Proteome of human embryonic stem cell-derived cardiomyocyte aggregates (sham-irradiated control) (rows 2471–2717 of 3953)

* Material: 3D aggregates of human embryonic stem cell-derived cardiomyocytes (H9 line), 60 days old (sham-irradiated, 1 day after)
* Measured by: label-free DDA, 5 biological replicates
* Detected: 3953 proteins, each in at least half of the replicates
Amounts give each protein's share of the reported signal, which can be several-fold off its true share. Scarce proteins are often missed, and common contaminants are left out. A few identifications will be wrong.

symbol	accession	description	amount (ppm)
UFC1	Q9Y3C8	Ubiquitin-fold modifier-conjugating enzyme 1	24
YES1	P07947	Tyrosine-protein kinase Yes	24
NCDN	Q9UBB6	Neurochondrin	24
MYD88	Q99836	Myeloid differentiation primary response protein MyD88	23
HINT2	Q9BX68	Adenosine 5'-monophosphoramidase HINT2	23
METTL26	Q96S19	Methyltransferase-like 26	23
CD9	P21926	CD9 antigen	23
TMEM97	Q5BJF2	Sigma intracellular receptor 2	23
SNX4	O95219	Sorting nexin-4	23
RRAD	P55042	GTP-binding protein RAD	23
ACOT1	Q86TX2	Acyl-coenzyme A thioesterase 1	23
MEAK7	Q6P9B6	MTOR-associated protein MEAK7	23
KPNA2	P52292	Importin subunit alpha-1	23
SRRM1	Q8IYB3	Serine/arginine repetitive matrix protein 1	23
SF3B4	Q15427	Splicing factor 3B subunit 4	23
RRAGC	Q9HB90	Ras-related GTP-binding protein C	23
DDI2	Q5TDH0	Protein DDI1 homolog 2	23
LPCAT3	Q6P1A2	Lysophospholipid acyltransferase 5	23
WDR37	Q9Y2I8	WD repeat-containing protein 37	23
ADNP	Q9H2P0	Activity-dependent neuroprotector homeobox protein	23
THY1	P04216	Thy-1 membrane glycoprotein	23
RAP2C	Q9Y3L5	Ras-related protein Rap-2c	23
PDS5A	Q29RF7	Sister chromatid cohesion protein PDS5 homolog A	23
YIPF5	Q969M3	Protein YIPF5	23
POLR2H	P52434	DNA-directed RNA polymerases I, II, and III subunit RPABC3	23
RBMS1	P29558	RNA-binding motif, single-stranded-interacting protein 1	23
HSPA12A	O43301	Heat shock 70 kDa protein 12A	23
SLC1A5	Q15758	Neutral amino acid transporter B(0)	23
MTOR	P42345	Serine/threonine-protein kinase mTOR	23
MTR	Q99707	Methionine synthase	23
IBA57	Q5T440	Iron-sulfur cluster assembly factor IBA57, mitochondrial	23
RER1	O15258	Protein RER1	23
SMYD5	Q6GMV2	Protein-lysine N-trimethyltransferase SMYD5	23
GIT2	Q14161	ARF GTPase-activating protein GIT2	23
KANK4	Q5T7N3	KN motif and ankyrin repeat domain-containing protein 4	23
B4GALT1	P15291	Beta-1,4-galactosyltransferase 1	23
JAM3	Q9BX67	Junctional adhesion molecule C	23
MBNL1	Q9NR56	Muscleblind-like protein 1	23
ADAMTS2	O95450	A disintegrin and metalloproteinase with thrombospondin motifs 2	23
NDUFAF4	Q9P032	NADH dehydrogenase [ubiquinone] 1 alpha subcomplex assembly factor 4	23
GGPS1	O95749	Geranylgeranyl pyrophosphate synthase	23
ARL2	P36404	ADP-ribosylation factor-like protein 2	23
DHTKD1	Q96HY7	2-oxoadipate dehydrogenase complex component E1	23
TOMM20	Q15388	Mitochondrial import receptor subunit TOM20 homolog	23
FAM114A2	Q9NRY5	Protein FAM114A2	23
TRIP10	Q15642	Cdc42-interacting protein 4	23
NOTCH2	Q04721	Neurogenic locus notch homolog protein 2	23
MRPL44	Q9H9J2	Large ribosomal subunit protein mL44	22
TMEM256	Q8N2U0	Transmembrane protein 256	22
MTIF2	P46199	Translation initiation factor IF-2, mitochondrial	22
NCALD	P61601	Neurocalcin-delta	22
SH3PXD2B	A1X283	SH3 and PX domain-containing protein 2B	22
PPIL6	Q8IXY8	Probable inactive peptidyl-prolyl cis-trans isomerase-like 6	22
SMPX	Q9UHP9	Small muscular protein	22
CREB1	P16220	Cyclic AMP-responsive element-binding protein 1	22
C2orf49	Q9BVC5	Ashwin	22
CPD	O75976	Carboxypeptidase D	22
YIF1B	Q5BJH7	Protein YIF1B	22
CFI	P05156	Complement factor I	22
EMC2	Q15006	ER membrane protein complex subunit 2	22
DDX19A	Q9NUU7	ATP-dependent RNA helicase DDX19A	22
BDH1	Q02338	D-beta-hydroxybutyrate dehydrogenase, mitochondrial	22
EIF2B2	P49770	Translation initiation factor eIF2B subunit beta	22
EBP	Q15125	3-beta-hydroxysteroid-Delta(8),Delta(7)-isomerase	22
RAB8A	P61006	Ras-related protein Rab-8A	22
UACA	Q9BZF9	Uveal autoantigen with coiled-coil domains and ankyrin repeats	22
NUBP1	P53384	Cytosolic Fe-S cluster assembly factor NUBP1	22
ECE1	P42892	Endothelin-converting enzyme 1	22
TOLLIP	Q9H0E2	Toll-interacting protein	22
TGFBI	Q15582	Transforming growth factor-beta-induced protein ig-h3	22
PDLIM7	Q9NR12	PDZ and LIM domain protein 7	22
FKBP11	Q9NYL4	Peptidyl-prolyl cis-trans isomerase FKBP11	22
MPDZ	O75970	Multiple PDZ domain protein	22
NDUFB7	P17568	NADH dehydrogenase [ubiquinone] 1 beta subcomplex subunit 7	22
POGZ	Q7Z3K3	Pogo transposable element with ZNF domain	22
NUDCD3	Q8IVD9	NudC domain-containing protein 3	22
SLC25A20	O43772	Mitochondrial carnitine/acylcarnitine carrier protein	22
SCAMP3	O14828	Secretory carrier-associated membrane protein 3	22
HIGD1A	Q9Y241	HIG1 domain family member 1A, mitochondrial	22
RAB8B	Q92930	Ras-related protein Rab-8B	22
TXNDC17	Q9BRA2	Thioredoxin domain-containing protein 17	22
CCDC88A	Q3V6T2	Girdin	22
TTC38	Q5R3I4	Tetratricopeptide repeat protein 38	22
AAMP	Q13685	Angio-associated migratory cell protein	22
NEK9	Q8TD19	Serine/threonine-protein kinase Nek9	22
PCIF1	Q9H4Z3	mRNA (2'-O-methyladenosine-N(6)-)-methyltransferase	22
VKORC1L1	Q8N0U8	Vitamin K epoxide reductase complex subunit 1-like protein 1	22
ARHGAP5	Q13017	Rho GTPase-activating protein 5	22
NAPG	Q99747	Gamma-soluble NSF attachment protein	22
CTBP2	P56545	C-terminal-binding protein 2	22
CNTNAP1	P78357	Contactin-associated protein 1	21
POLDIP3	Q9BY77	Polymerase delta-interacting protein 3	21
PRKAB1	Q9Y478	5'-AMP-activated protein kinase subunit beta-1	21
NUP98	P52948	Nuclear pore complex protein Nup98-Nup96	21
TXLNB	Q8N3L3	Beta-taxilin	21
LCMT1	Q9UIC8	Leucine carboxyl methyltransferase 1	21
ATP13A1	Q9HD20	Endoplasmic reticulum transmembrane helix translocase	21
PPP4R3A	Q6IN85	Serine/threonine-protein phosphatase 4 regulatory subunit 3A	21
INPP5A	Q14642	Inositol polyphosphate-5-phosphatase A	21
APC	P25054	Adenomatous polyposis coli protein	21
DHRS4	Q9BTZ2	Dehydrogenase/reductase SDR family member 4	21
BIN1	O00499	Myc box-dependent-interacting protein 1	21
CLPTM1L	Q96KA5	Lipid scramblase CLPTM1L	21
ARPP19	P56211	cAMP-regulated phosphoprotein 19	21
SLC27A6	Q9Y2P4	Long-chain fatty acid transport protein 6	21
OPA3	Q9H6K4	Optic atrophy 3 protein	21
NELFCD	Q8IXH7	Negative elongation factor C/D	21
AS3MT	Q9HBK9	Arsenite methyltransferase	21
UQCRH	P07919	Cytochrome b-c1 complex subunit 6, mitochondrial	21
VASP	P50552	Vasodilator-stimulated phosphoprotein	21
FAM50A	Q14320	Protein FAM50A	21
DNAJB4	Q9UDY4	DnaJ homolog subfamily B member 4	21
NARS2	Q96I59	Asparaginyl-tRNA synthetase	21
PTN	P21246	Pleiotrophin	21
DCTPP1	Q9H773	dCTP pyrophosphatase 1	21
CTR9	Q6PD62	RNA polymerase-associated protein CTR9 homolog	21
RTL8C	A6ZKI3	Retrotransposon Gag-like protein 8C	21
TASOR	Q9UK61	Protein TASOR	21
PBX1	P40424	Pre-B-cell leukemia transcription factor 1	21
NAA10	P41227	N-alpha-acetyltransferase 10	21
PDK3	Q15120	[Pyruvate dehydrogenase (acetyl-transferring)] kinase isozyme 3, mitochondrial	21
SNTB2	Q13425	Beta-2-syntrophin	21
LSM6	P62312	U6 snRNA-associated Sm-like protein LSm6	21
WASHC2C	Q9Y4E1	WASH complex subunit 2C	21
RBFOX2	O43251	RNA binding protein fox-1 homolog 2	21
DCLK1	O15075	Serine/threonine-protein kinase DCLK1	21
SNF8	Q96H20	Vacuolar-sorting protein SNF8	21
GNPNAT1	Q96EK6	Glucosamine 6-phosphate N-acetyltransferase	21
RBPMS2	Q6ZRY4	RNA-binding protein with multiple splicing 2	21
SNW1	Q13573	SNW domain-containing protein 1	21
DNAJA3	Q96EY1	DnaJ homolog subfamily A member 3, mitochondrial	21
RCN3	Q96D15	Reticulocalbin-3	21
P3H3	Q8IVL6	Prolyl 3-hydroxylase 3	20
MRPS31	Q92665	Small ribosomal subunit protein mS31	20
STK24	Q9Y6E0	Serine/threonine-protein kinase 24	20
GFM2	Q969S9	Ribosome-releasing factor 2, mitochondrial	20
SLC25A22	Q9H936	Mitochondrial glutamate carrier 1	20
USP39	Q53GS9	Ubiquitin carboxyl-terminal hydrolase 39	20
ARG2	P78540	Arginase-2, mitochondrial	20
KLC4	Q9NSK0	Kinesin light chain 4	20
FAM3C	Q92520	Protein FAM3C	20
DHRS3	O75911	Short-chain dehydrogenase/reductase 3	20
ADRM1	Q16186	Proteasomal ubiquitin receptor ADRM1	20
SEC24B	O95487	Protein transport protein Sec24B	20
SPRYD4	Q8WW59	SPRY domain-containing protein 4	20
CENPV	Q7Z7K6	Centromere protein V	20
TACO1	Q9BSH4	Translational activator of cytochrome c oxidase 1	20
SYAP1	Q96A49	Synapse-associated protein 1	20
ELP2	Q6IA86	Elongator complex protein 2	20
FLOT1	O75955	Flotillin-1	20
MTHFS	P49914	5-formyltetrahydrofolate cyclo-ligase	20
OAT	P04181	Ornithine aminotransferase, mitochondrial	20
HDAC1	Q13547	Histone deacetylase 1	20
TAF15	Q92804	TATA-binding protein-associated factor 2N	20
CHORDC1	Q9UHD1	Cysteine and histidine-rich domain-containing protein 1	20
ILKAP	Q9H0C8	Integrin-linked kinase-associated serine/threonine phosphatase 2C	20
ASH2L	Q9UBL3	Set1/Ash2 histone methyltransferase complex subunit ASH2	20
GOLGA2	Q08379	Golgin subfamily A member 2	20
MTPAP	Q9NVV4	Poly(A) RNA polymerase, mitochondrial	20
MME	P08473	Neprilysin	20
AGPAT1	Q99943	1-acyl-sn-glycerol-3-phosphate acyltransferase alpha	20
CLPB	Q9H078	Mitochondrial disaggregase	20
ENTPD2	Q9Y5L3	Ectonucleoside triphosphate diphosphohydrolase 2	20
RABL6	Q3YEC7	Rab-like protein 6	20
CFDP1	Q9UEE9	Craniofacial development protein 1	20
C2CD5	Q86YS7	C2 domain-containing protein 5	20
S100A8	P05109	Protein S100-A8	20
EIF2B3	Q9NR50	Translation initiation factor eIF2B subunit gamma	20
NRP1	O14786	Neuropilin-1	20
RAB11FIP1	Q6WKZ4	Rab11 family-interacting protein 1	20
VPS33A	Q96AX1	Vacuolar protein sorting-associated protein 33A	20
WIPI2	Q9Y4P8	WD repeat domain phosphoinositide-interacting protein 2	20
ADAM10	O14672	Disintegrin and metalloproteinase domain-containing protein 10	20
MT-ND4	P03905	NADH-ubiquinone oxidoreductase chain 4	20
LHPP	Q9H008	Phospholysine phosphohistidine inorganic pyrophosphate phosphatase	20
AKAP1	Q92667	A-kinase anchor protein 1, mitochondrial	20
ITGA5	P08648	Integrin alpha-5	20
MIA3	Q5JRA6	Transport and Golgi organization protein 1 homolog	20
EPN1	Q9Y6I3	Epsin-1	20
MARCHF5	Q9NX47	E3 ubiquitin-protein ligase MARCHF5	20
ATG7	O95352	Ubiquitin-like modifier-activating enzyme ATG7	19
GAMT	Q14353	Guanidinoacetate N-methyltransferase	19
TBC1D9B	Q66K14	TBC1 domain family member 9B	19
SSH3	Q8TE77	Protein phosphatase Slingshot homolog 3	19
PCYT2	Q99447	Ethanolamine-phosphate cytidylyltransferase	19
GPC4	O75487	Glypican-4	19
WASHC5	Q12768	WASH complex subunit 5	19
TBC1D5	Q92609	TBC1 domain family member 5	19
ERBB2	P04626	Receptor tyrosine-protein kinase erbB-2	19
UBA7	P41226	Ubiquitin-like modifier-activating enzyme 7	19
TNFAIP2	Q03169	Tumor necrosis factor alpha-induced protein 2	19
CNPY4	Q8N129	Protein canopy homolog 4	19
BRCC3	P46736	Lys-63-specific deubiquitinase BRCC36	19
COQ7	Q99807	NADPH-dependent 3-demethoxyubiquinone 3-hydroxylase, mitochondrial	19
MBOAT7	Q96N66	Membrane-bound acylglycerophosphatidylinositol O-acyltransferase MBOAT7	19
GSTM4	Q03013	Glutathione S-transferase Mu 4	19
ADI1	Q9BV57	Acireductone dioxygenase	19
HDHD3	Q9BSH5	Haloacid dehalogenase-like hydrolase domain-containing protein 3	19
AKR1C1	Q04828	Aldo-keto reductase family 1 member C1	19
PPP1R2	P41236	Protein phosphatase inhibitor 2	19
XRCC1	P18887	DNA repair protein XRCC1	19
HMGCL	P35914	Hydroxymethylglutaryl-CoA lyase, mitochondrial	19
NLN	Q9BYT8	Neurolysin, mitochondrial	19
PIGK	Q92643	GPI-anchor transamidase	19
PAK1	Q13153	Serine/threonine-protein kinase PAK 1	19
TNPO3	Q9Y5L0	Transportin-3	19
RRAS2	P62070	Ras-related protein R-Ras2	19
GPHN	Q9NQX3	Gephyrin	19
PMM2	O15305	Phosphomannomutase 2	19
MRPL11	Q9Y3B7	Large ribosomal subunit protein uL11m	19
STARD10	Q9Y365	START domain-containing protein 10	19
PFDN6	O15212	Prefoldin subunit 6	19
TMEM11	P17152	Transmembrane protein 11, mitochondrial	19
CTSH	P09668	Pro-cathepsin H	19
ARHGEF2	Q92974	Rho guanine nucleotide exchange factor 2	19
RFC3	P40938	Replication factor C subunit 3	19
CLPX	O76031	ATP-dependent clpX-like chaperone, mitochondrial	19
NAGLU	P54802	Alpha-N-acetylglucosaminidase	19
MRPL48	Q96GC5	Large ribosomal subunit protein mL48	19
DAP3	P51398	Small ribosomal subunit protein mS29	19
TSC22D2	O75157	TSC22 domain family protein 2	19
PNPLA6	Q8IY17	Patatin-like phospholipase domain-containing protein 6	19
ENY2	Q9NPA8	Transcription and mRNA export factor ENY2	18
CHERP	Q8IWX8	Calcium homeostasis endoplasmic reticulum protein	18
KIFBP	Q96EK5	KIF-binding protein	18
BAZ1B	Q9UIG0	Tyrosine-protein kinase BAZ1B	18
THOC2	Q8NI27	THO complex subunit 2	18
CD2BP2	O95400	CD2 antigen cytoplasmic tail-binding protein 2	18
FNTB	P49356	Protein farnesyltransferase subunit beta	18
SLPI	P03973	Antileukoproteinase	18
UBFD1	O14562	Ubiquitin domain-containing protein UBFD1	18
PPP1R8	Q12972	Nuclear inhibitor of protein phosphatase 1	18
PRPF4	O43172	U4/U6 small nuclear ribonucleoprotein Prp4	18
GGA2	Q9UJY4	ADP-ribosylation factor-binding protein GGA2	18
BPNT2	Q9NX62	Golgi-resident adenosine 3',5'-bisphosphate 3'-phosphatase	18
IKBIP	Q70UQ0	Inhibitor of nuclear factor kappa-B kinase-interacting protein	18
SYNM	O15061	Synemin	18
FOXK1	P85037	Forkhead box protein K1	18
DR1	Q01658	Protein Dr1	18
FAP	Q12884	Prolyl endopeptidase FAP	18
SIRT5	Q9NXA8	NAD-dependent protein deacylase sirtuin-5, mitochondrial	18
DCTD	P32321	Deoxycytidylate deaminase	18
COX6B1	P14854	Cytochrome c oxidase subunit 6B1	18
PDCL3	Q9H2J4	Phosducin-like protein 3	18
SPTLC1	O15269	Serine palmitoyltransferase 1	18
MOB2	Q70IA6	MOB kinase activator 2	18
UBE2V2	Q15819	Ubiquitin-conjugating enzyme E2 variant 2	18